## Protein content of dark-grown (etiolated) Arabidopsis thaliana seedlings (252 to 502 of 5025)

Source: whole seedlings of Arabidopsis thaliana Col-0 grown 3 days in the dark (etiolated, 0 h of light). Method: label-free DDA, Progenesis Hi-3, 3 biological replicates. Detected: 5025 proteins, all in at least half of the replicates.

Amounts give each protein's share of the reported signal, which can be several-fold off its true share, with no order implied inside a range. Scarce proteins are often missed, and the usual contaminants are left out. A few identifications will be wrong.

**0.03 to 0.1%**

| Symbol | Name |
| --- | --- |
| AAE3 | Oxalate--CoA ligase |
| ACX1 | Peroxisomal acyl-coenzyme A oxidase 1 |
| ADF3 | Actin-depolymerizing factor 3 |
| ADH2 | Alcohol dehydrogenase class-3 |
| AGAL3 | Alpha-galactosidase 3 |
| AIG2B | Protein AIG2 B |
| AKR2A | Ankyrin repeat domain-containing protein 2A |
| ALDH10A8 | Aminoaldehyde dehydrogenase ALDH10A8, chloroplastic |
| ALDH2C4 | Aldehyde dehydrogenase family 2 member C4 |
| AMC4 | Metacaspase-4 |
| ANN1 | Annexin D1 |
| APX3/APX2 | L-ascorbate peroxidase 3 |
| APXS | L-ascorbate peroxidase S, chloroplastic/mitochondrial |
| ASP1 | Aspartate aminotransferase, mitochondrial |
| At1g02700 | (thale cress) hypothetical protein |
| AT1G03220.1 |  |
| At1g03680 | Thioredoxin M1, chloroplastic |
| At1g07645 | DSI-1VOC |
| At1g09640 | Probable elongation factor 1-gamma 1 |
| At1g13930 | Nodulin-related protein 2 |
| At1g29670 | GDSL esterase/lipase At1g29670 |
| At1g42960 | Inner membrane localized protein |
| At1g73230 | Nascent polypeptide-associated complex subunit beta |
| At1g78850 | EP1-like glycoprotein 3 |
| At2g20760 | Clathrin light chain 1 |
| At2g31390/At1g06030 | Probable fructokinase-1 |
| At2g33210 | Chaperonin CPN60-like 1, mitochondrial |
| At2g34160 | Uncharacterized protein At2g34160 |
| At2g37660 | Uncharacterized protein At2g37660, chloroplastic |
| AT2S3 | 2S seed storage protein 3 |
| At3g07230 | Wound-induced basic protein |
| At3g11780 | MD-2-related lipid recognition domain-containing protein / ML domain-containing protein |
| At3g12390 | Nascent polypeptide-associated complex subunit alpha-like protein 1 |
| At3g13930 | Dihydrolipoyllysine-residue acetyltransferase component 2 of pyruvate dehydrogenase complex, mitochondrial |
| At3g20820 | Leucine-rich repeat-containing N-terminal plant-type domain-containing protein |
| AT3G28290.1 |  |
| At3g45310 | Thiol protease aleurain-like |
| At3g47520 | Malate dehydrogenase, chloroplastic |
| At3g53040 | Late embryogenesis abundant protein At3g53040 |
| At3g54400 | Peptidase A1 domain-containing protein |
| At3g55800 | Sedoheptulose-1,7-bisphosphatase, chloroplastic |
| At4g22670 | FAM10 family protein At4g22670 |
| At4g30140 | GDSL esterase/lipase At4g30140 |
| At4g32260 | ATPase b'-subunit |
| At4g34450 | Coatomer subunit gamma |
| At4g36700 | Vicilin-like seed storage protein At4g36700 |
| At4g37300 | (thale cress) hypothetical protein |
| At5g05010 | Coatomer subunit delta |
| At5g06290 | 2-Cys peroxiredoxin BAS1-like, chloroplastic |
| At5g11200 | RNA helicase |
| At5g11420 | BIIDXI-like protein At5g11420 |
| At5g12110 | Elongation factor 1-beta 1 |
| AT5G13420.1 |  |
| At5g13850 | Nascent polypeptide-associated complex subunit alpha-like protein 3 |
| At5g22880/At2g28720/At2g37470/… | Histone H2B.10 |
| At5g26280 | AT5g26280/T19G15_130 |
| At5g26320 | MATH domain-containing protein |
| At5g40420 | Oleosin 21.2 kDa |
| At5g40450 | Uncharacterized protein At5g40450 |
| AT5G42330.1 |  |
| AT5G43960.1 |  |
| At5g44310 | Late embryogenesis abundant protein (LEA) family protein |
| At5g47030 | ATP synthase subunit delta', mitochondrial |
| At5g52840 | Probable NADH dehydrogenase [ubiquinone] 1 alpha subcomplex subunit 5, mitochondrial |
| AT5G62690.1 |  |
| ATJ3 | Chaperone protein dnaJ 3 |
| atpA | ATP synthase subunit alpha, chloroplastic |
| AXS1 | UDP-D-apiose/UDP-D-xylose synthase 1 |
| BCA2 | Beta carbonic anhydrase 2, chloroplastic |
| BCA4/BCA3 | Beta carbonic anhydrase 4 |
| BGLU19 | Beta-glucosidase 19 |
| BGLU21 | Beta-glucosidase 21 |
| BGLU22 | Beta-glucosidase 22 |
| BTF3 | Basic transcription factor 3 |
| BTR1 | Protein BTR1 |
| BXL1 | Beta-D-xylosidase 1 |
| CAT2 | Catalase-2 |
| CATHB3 | Cathepsin B-like protease 3 |
| CBSX3 | CBS domain-containing protein CBSX3, mitochondrial |
| CLPC1 | Chaperone protein ClpC1, chloroplastic |
| CML27 | Probable calcium-binding protein CML27 |
| COX5B-1 | Cytochrome c oxidase subunit 5b-1, mitochondrial |
| CP31A | 31 kDa ribonucleoprotein, chloroplastic |
| CP33 | RNA-binding protein CP33, chloroplastic |
| CPN60 | Chaperonin CPN60, mitochondrial |
| CSP4 | Cold shock domain-containing protein 4 |
| CSY3 | Citrate synthase 3, peroxisomal |
| CSY4/CSY5 | Citrate synthase 4, mitochondrial |
| CYFBP | Fructose-1,6-bisphosphatase, cytosolic |
| CYS4 | Cysteine proteinase inhibitor 4 |
| CYS6 | Cysteine proteinase inhibitor 6 |
| DHAR1 | Glutathione S-transferase DHAR1, mitochondrial |
| DIM | Delta(24)-sterol reductase |
| DJ1A | Protein DJ-1 homolog A |
| EIF2B | Eukaryotic translation initiation factor 2 subunit beta |
| EIF4A1/TIF4A-3 | Eukaryotic initiation factor 4A-1 |
| ERD10 | Dehydrin ERD10 |
| FBA2 | Fructose-bisphosphate aldolase 2, chloroplastic |
| FBA3 | Fructose-bisphosphate aldolase 3, chloroplastic |
| FDC1 | Ferredoxin C 1, chloroplastic |
| FDH1 | Formate dehydrogenase, chloroplastic/mitochondrial |
| FER1 | Ferritin-1, chloroplastic |
| FKBP15-1 | Peptidyl-prolyl cis-trans isomerase FKBP15-1 |
| GAD1/GAD4/GAD3 | Glutamate decarboxylase 1 |
| GDCST | Aminomethyltransferase, mitochondrial |
| GDPDL3 | Glycerophosphodiester phosphodiesterase GDPDL3 |
| GER3 | Germin-like protein subfamily 3 member 3 |
| GLN1-1 | Glutamine synthetase cytosolic isozyme 1-1 |
| GLN1-2 | Glutamine synthetase cytosolic isozyme 1-2 |
| GLN1-3 | Glutamine synthetase cytosolic isozyme 1-3 |
| GLN2 | Glutamine synthetase, chloroplastic/mitochondrial |
| GLX1 | Lactoylglutathione lyase GLX1 |
| GPX6 | Probable phospholipid hydroperoxide glutathione peroxidase 6, mitochondrial |
| GRF4 | 14-3-3-like protein GF14 phi |
| GRF7 | 14-3-3-like protein GF14 nu |
| GRF9/GRF12 | 14-3-3-like protein GF14 mu |
| GRXC2 | Glutaredoxin-C2 |
| GSDA | Guanosine deaminase |
| HINT1 | Adenylylsulfatase HINT1 |
| HLB1 | Protein HLB1 |
| HS1 | Stress-response A/B barrel domain-containing protein HS1 |
| HSP70-14 | Heat shock 70 kDa protein 14 |
| HSP70-4 | Heat shock 70 kDa protein 4 |
| HSP70-6 | Heat shock 70 kDa protein 6, chloroplastic |
| HSP70-7 | Heat shock 70 kDa protein 7, chloroplastic |
| HSP70-9 | Heat shock 70 kDa protein 9, mitochondrial |
| HSP90-1 | Heat shock protein 90-1 |
| HSP90-5 | Heat shock protein 90-5, chloroplastic |
| IAR4 | Pyruvate dehydrogenase E1 component subunit alpha-2, mitochondrial |
| IPP2 | Isopentenyl-diphosphate Delta-isomerase II, chloroplastic |
| JAL22 | Jacalin-related lectin 22 |
| KIN2 | Stress-induced protein KIN2 |
| LAP1 | Leucine aminopeptidase 1 |
| LFNR1 | Ferredoxin--NADP reductase, leaf isozyme 1, chloroplastic |
| LHCA4 | Chlorophyll a-b binding protein 4, chloroplastic |
| LPD2 | Dihydrolipoyl dehydrogenase 2, mitochondrial |
| MDAR1 | Monodehydroascorbate reductase 1, peroxisomal |
| MDAR2 | Monodehydroascorbate reductase 2 |
| MFP2 | Peroxisomal fatty acid beta-oxidation multifunctional protein MFP2 |
| ML3 | MD-2-related lipid-recognition protein 3 |
| MOD1 | Enoyl-[acyl-carrier-protein] reductase [NADH], chloroplastic |
| MPA1 | Puromycin-sensitive aminopeptidase |
| MPPalpha1 | Probable mitochondrial-processing peptidase subunit alpha-1, mitochondrial |
| MPT3 | Mitochondrial phosphate carrier protein 3, mitochondrial |
| MSBP1 | Membrane steroid-binding protein 1 |
| MSD2 | Superoxide dismutase [Mn] 2, mitochondrial |
| MUR1 | GDP-mannose 4,6 dehydratase 2 |
| NDPK3 | Nucleoside diphosphate kinase III, chloroplastic/mitochondrial |
| NIT1 | Nitrilase 1 |
| NRP1 | NAP1-related protein 1 |
| NRS/ER | Bifunctional dTDP-4-dehydrorhamnose 3,5-epimerase/dTDP-4-dehydrorhamnose reductase |
| NUDT3 | Nudix hydrolase 3 |
| OASA1/OASA2 | Cysteine synthase 1 |
| OL2 | Oleosin 20.3 kDa |
| PAA1 | Proteasome subunit alpha type-6-A |
| PAB4/PAB3/PAB5 | Polyadenylate-binding protein 4 |
| PAB8 | Polyadenylate-binding protein 8 |
| PAC1 | Proteasome subunit alpha type-4-A |
| PAD1 | Proteasome subunit alpha type-7-A |
| PAE1 | Proteasome subunit alpha type-5-A |
| PAF1/PAF2 | Proteasome subunit alpha type-1-A |
| PAG1 | Proteasome subunit alpha type-3 |
| PAP26 | Bifunctional purple acid phosphatase 26 |
| PAP85 | Vicilin-like seed storage protein At3g22640 |
| PATL4 | Patellin-4 |
| PBF1 | Proteasome subunit beta type-1 |
| PBP2 | PYK10-binding protein 2 |
| PCAP2 | Plasma membrane-associated cation-binding protein 2 |
| PDH-E1 ALPHA | Pyruvate dehydrogenase E1 component subunit alpha-3, chloroplastic |
| PDH2 | Pyruvate dehydrogenase E1 component subunit beta-1, mitochondrial |
| PDIL1-3 | Protein disulfide isomerase-like 1-3 |
| PER21 | Peroxidase 21 |
| PER27 | Peroxidase 27 |
| PER3 | Peroxidase 3 |
| PER71 | Peroxidase 71 |
| petC | Cytochrome b6-f complex iron-sulfur subunit, chloroplastic |
| PETs | Polyprotein of EF-Ts, chloroplastic |
| PFP-BETA1 | Pyrophosphate--fructose 6-phosphate 1-phosphotransferase subunit beta 1 |
| PGDH1 | D-3-phosphoglycerate dehydrogenase 1, chloroplastic |
| PHB3/PHB5 | Prohibitin-3, mitochondrial |
| PHOS32 | Universal stress protein PHOS32 |
| PHOT1 | Phototropin-1 |
| PIN1 | Peptidyl-prolyl cis-trans isomerase Pin1 |
| PIP1-5/PIP2-5 | Probable aquaporin PIP1-5 |
| PIP2-1 | Aquaporin PIP2-1 |
| PIP2-4/PIP2-8 | Probable aquaporin PIP2-4 |
| PLAT1 | PLAT domain-containing protein 1 |
| PMDH1 | Malate dehydrogenase 1, peroxisomal |
| PME3 | Pectinesterase/pectinesterase inhibitor 3 |
| PMEI12 | Pectinesterase inhibitor 12 |
| PORB | Protochlorophyllide reductase B, chloroplastic |
| PPI1 | Proton pump-interactor 1 |
| PRXIIF | Peroxiredoxin-2F, mitochondrial |
| PRXQ | Peroxiredoxin Q, chloroplastic |
| PSBO2 | Oxygen-evolving enhancer protein 1-2, chloroplastic |
| PSBP1 | Oxygen-evolving enhancer protein 2-1, chloroplastic |
| PYD1 | Dihydropyrimidine dehydrogenase (NADP(+)), chloroplastic |
| PYRD | Riboflavin biosynthesis protein PYRD, chloroplastic |
| RAD23D | Ubiquitin receptor RAD23d |
| RANBP1A | Ran-binding protein 1 homolog a |
| RBG2 | Glycine-rich RNA-binding protein 2, mitochondrial |
| RGGB | RGG repeats nuclear RNA binding protein B |
| RGGC | RGG repeats nuclear RNA binding protein C |
| RGP2 | UDP-arabinopyranose mutase 2 |
| RPI3 | Probable ribose-5-phosphate isomerase 3, chloroplastic |
| RPL15A/RPL15B | Large ribosomal subunit protein eL15z |
| RPL21 | Large ribosomal subunit protein bL21c |
| RPL23AA/RPL23AB | Large ribosomal subunit protein uL23z |
| RPL4D | Large ribosomal subunit protein uL4y |
| RPL5B | Large ribosomal subunit protein uL18y |
| RPL7B | Large ribosomal subunit protein uL30y |
| RPP1A | Large ribosomal subunit protein P1w |
| RPP1C | Large ribosomal subunit protein P1y |
| RPP3B | Large ribosomal subunit protein P3y |
| RPS12A | Small ribosomal subunit protein eS12z |
| RPS19A | Small ribosomal subunit protein eS19z |
| RPS20A | Small ribosomal subunit protein uS10z/uS10x |
| RPS20B | Small ribosomal subunit protein uS10y |
| RPS27AA | Ubiquitin-ribosomal protein eS31z fusion protein |
| RPS28A | Small ribosomal subunit protein eS28z/eS28y |
| RPS2C | Small ribosomal subunit protein uS5x |
| RPS3A | Small ribosomal subunit protein uS3z |
| RPS3AA | Small ribosomal subunit protein eS1z |
| RPS3AB | Small ribosomal subunit protein eS1y |
| RPS3B | Small ribosomal subunit protein uS3y |
| RPS8A/RPS8B | Small ribosomal subunit protein eS8z |
| SAL1 | 3'(2'),5'-bisphosphate nucleotidase 1 |
| SAR1B | Small COPII coat GTPase SAR1B |
| SBT1.4 | Subtilisin-like protease SBT1.4 |
| SDH1-1 | Succinate dehydrogenase [ubiquinone] flavoprotein subunit 1, mitochondrial |
| SHM1 | Serine hydroxymethyltransferase 1, mitochondrial |
| SKP1A | SKP1-like protein 1A |
| SSL12 | Protein STRICTOSIDINE SYNTHASE-LIKE 12 |
| TFCA | Tubulin-folding cofactor A |
| TIM | Triosephosphate isomerase, chloroplastic |
| TOM40-1 | Mitochondrial import receptor subunit TOM40-1 |
| TUFA | Elongation factor Tu, chloroplastic |
| UBC35 | Ubiquitin-conjugating enzyme E2 35 |
| UCR1-1/UCR1-2 | Cytochrome b-c1 complex subunit Rieske-1, mitochondrial |
| UGD3 | UDP-glucose 6-dehydrogenase 3 |
| UGD4 | UDP-glucose 6-dehydrogenase 4 |
| VHA-B1 | V-type proton ATPase subunit B1 |
| VHA-B3 | V-type proton ATPase subunit B3 |
| VHA-C | V-type proton ATPase subunit C |
| VHA-E1 | V-type proton ATPase subunit E1 |
| VHA-G1 | V-type proton ATPase subunit G1 |
| VLN2 | Villin-2 |
| WPP2 | WPP domain-containing protein 2 |
| XBAT35 | Putative E3 ubiquitin-protein ligase XBAT35 |
| XTH24 | Xyloglucan endotransglucosylase/hydrolase protein 24 |
| XYLA | Xylose isomerase |